Title: Proteins in conditioned medium from untreated human primary endometrial stromal cells

Endometrial stromal cells are the fibroblast-like cells of the uterine lining. They exchange paracrine signals with endothelial cells during the repair of the spiral arteries after menstruation. Here, commercially sourced primary human stromal cells were kept for six days in low-serum medium containing charcoal-stripped fetal bovine serum, without added placental growth factor. The medium was then collected and its proteins precipitated with acetone and methanol for label-free mass spectrometry.

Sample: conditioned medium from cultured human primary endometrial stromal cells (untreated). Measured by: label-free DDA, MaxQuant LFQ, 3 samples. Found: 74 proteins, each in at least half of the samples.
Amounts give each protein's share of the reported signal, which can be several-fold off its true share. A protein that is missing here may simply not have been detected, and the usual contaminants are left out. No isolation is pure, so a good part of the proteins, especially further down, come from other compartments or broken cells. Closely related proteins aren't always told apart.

Gene	Amount (ppm)	Usual location
ACTB	430000	cytoplasm and cytoskeleton
YWHAZ	100000	cytoplasm and melanosome
FN1	50000	secreted and extracellular space
FBLN1	48000	secreted and extracellular space
FLNA	33000	cytoplasm and cell cortex
TAGLN	29000	cytoplasm
ACTN4	25000	nucleus and cytoplasm
LGALS1	21000	secreted and extracellular space
VIM	21000	cytoplasm and cytoskeleton
GAPDH	16000	cytoplasm and cytosol
TMSB4X	13000	cytoplasm and cytoskeleton
PKM	13000	cytoplasm and nucleus
ALDOA	12000	cytoplasm and myofibril
HSPA8	11000	cytoplasm and melanosome
COL1A1	11000	secreted and extracellular space
COL6A1	9100	secreted and extracellular space
VCL	8200	cell membrane and cell junction
ENO1	7900	cytoplasm and cell membrane
COL1A2	7600	secreted and extracellular space
POSTN	7600	Golgi and secreted
CALD1	6600	cytoplasm and cytoskeleton
UBC	6000	cytoplasm and nucleus
VNN1	5400	cell membrane
TPI1	5200	cytoplasm
B2M	5200	secreted and cell surface
ACTN1	5100	cytoplasm and cytoskeleton
COMP	5100	secreted and extracellular space
PFN1	5100	cytoplasm and cytoskeleton
S100A6	5100	nucleus and cytoplasm
CFL1	4800	nucleus and cytoplasm
YWHAE	4300	nucleus and cytoplasm
PRDX1	4200	cytoplasm and melanosome
THBS1	3800	secreted and cell surface
TAGLN2	3600	
FSTL1	3000	secreted
LDHB	2700	cytoplasm and mitochondrion
TLN1	2600	cell projection and ruffle membrane
ANXA2/ANXA2P2	2600	secreted and extracellular space
IGFBP7	2300	secreted
FMOD	2100	secreted and extracellular space
GSTP1	1900	cytoplasm and mitochondrion
MSN	1900	cell membrane and cytoplasm
TPM2	1900	cytoplasm and cytoskeleton
SOD1	1800	cytoplasm and nucleus
TIMP2	1600	secreted
LDHA	1500	cytoplasm
TXN	1400	nucleus and cytoplasm
COTL1	1400	cytoplasm and cytoskeleton
PLTP	1400	secreted and nucleus
AHNAK	1300	nucleus
PPIA	1100	cytoplasm and secreted
CAP1	1100	cell membrane
COL5A1	1100	secreted and extracellular space
MMP2	1100	secreted and extracellular space
EZR	1000	apical cell membrane and cell projection
ARHGDIA	990	cytoplasm
S100A11	880	cytoplasm and nucleus
TPM4	850	cytoplasm and cytoskeleton
TIMP1	780	secreted
GSN	730	cytoplasm and cytoskeleton
LMNA	640	nucleus and nucleoplasm
MARCKS	620	cell membrane and cytoplasm
PPIB	590	virion and endoplasmic reticulum
PARK7	580	cell membrane and cytoplasm
PEBP1	570	cytoplasm
PLS3/LCP1	550	cytoplasm
CALM3/CALM2/CALM1/…	520	cytoplasm and cytoskeleton
IGF2R	480	Golgi and endosome membrane
TPT1	440	cytoplasm
SERPINB2	420	cytoplasm and secreted
PRDX6	370	cytoplasm and lysosome
HSPA1L	350	
STMN1	290	cytoplasm and cytoskeleton
HSPB1	240	cytoplasm and nucleus

Extracellular matrix proteins made by fibroblast-like cells are prominent, including fibronectin, fibulin-1, collagens I and VI, periostin and cartilage oligomeric matrix protein. They sit alongside abundant intracellular proteins such as cytoplasmic actin, 14-3-3 zeta/delta, filamin-A and glycolytic enzymes, which in conditioned medium usually come from cell turnover or shed vesicles rather than classical secretion. Values are percentage shares of the total signal, not absolute amounts, and the three replicates are independent cultures of one commercial cell source rather than separate individuals. The medium contained bovine serum and the search used a human database plus common contaminants, so serum-derived proteins may be under-detected, and a few that were matched could partly come from the serum rather than the cells.